Saccharomyces cerevisiae DBP8 (ATP-dependent RNA helicase DBP8)

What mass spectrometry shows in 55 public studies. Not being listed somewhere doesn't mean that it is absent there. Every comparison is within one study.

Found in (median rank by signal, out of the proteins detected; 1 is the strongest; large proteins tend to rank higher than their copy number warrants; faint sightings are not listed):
cultured cells	no. 1500 of 3600 (49 studies, middle half 1300 to 1800)

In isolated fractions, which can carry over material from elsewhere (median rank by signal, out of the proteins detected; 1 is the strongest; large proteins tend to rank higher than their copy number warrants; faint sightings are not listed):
cultured cells, pellet fraction (high molecular weight complexes)	no. 200 of 830 (1 study)
cultured cells, chromatin	no. 700 of 4300 (2 studies, 440 to 960)
cultured cells, nucleus	no. 650 of 3400 (1 study)
cultured cells, 78,000 g pellet	no. 630 of 2800 (1 study)
cultured cells, ribosomes	no. 520 of 1900 (1 study)
cultured cells, 24,000 g pellet	no. 800 of 3400 (1 study)

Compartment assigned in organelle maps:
nucleus	yeast cells

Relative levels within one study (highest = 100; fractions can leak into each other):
fractions of cultured cells: 78,000 g pellet 100, 24,000 g pellet 88, 12,000 g pellet 61, 1,000 g pellet 59, down to cytosol 32

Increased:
Saccharomyces cerevisiae cells; 30 min recovery vs YPE growth, wild type: 1.5-fold (n=3)
Saccharomyces cerevisiae cells; 2 h recovery vs YPE growth, wild type: 2.2-fold (n=3)

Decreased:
wild-type Saccharomyces cerevisiae cells grown in SCD medium; tunicamycin (4 h) vs untreated: 2.4-fold (n=4)
wild-type Saccharomyces cerevisiae cells grown in SCD medium; tunicamycin (4 h) vs untreated, in rpn4 deletion cells: 2-fold (n=4)
chromatin fraction of alpha-factor G1-arrested Saccharomyces cerevisiae cells; Zeocin vs untreated, in wild-type cells: 1.6-fold (n=3)
clarified lysate of Saccharomyces cerevisiae BY4742 cells from log-phase culture; desiccated and rehydrated soluble fraction vs total lysate: 1.7-fold (n=3)
whole-cell homogenate of Saccharomyces cerevisiae (strain SSY122) cells grown in SCD medium; 2 ug/ml tunicamycin (3 h) vs untreated: 1.5-fold (n=3)
Saccharomyces cerevisiae cells; ethanol vs glucose as carbon source, wild type: 2-fold (n=4)

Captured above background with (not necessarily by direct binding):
TAP pull-downs from Saccharomyces cerevisiae BY4741 cells grown in YPD; Prp43-TAP pull-down vs untagged control pull-down: 4.1-fold (n=4)

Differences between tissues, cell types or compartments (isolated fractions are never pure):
high-speed sedimentation fractions of cross-linked lysate of Saccharomyces cerevisiae cells expressing Myc-tagged Tpk3; pellet vs supernatant fraction, unstressed: 13-fold higher (n=3)
Saccharomyces cerevisiae cells expressing Rtn1 bait grown in SCD complete medium; Rtn1-isolated ER membranes vs whole cell lysate: 1.4-fold higher (n=3)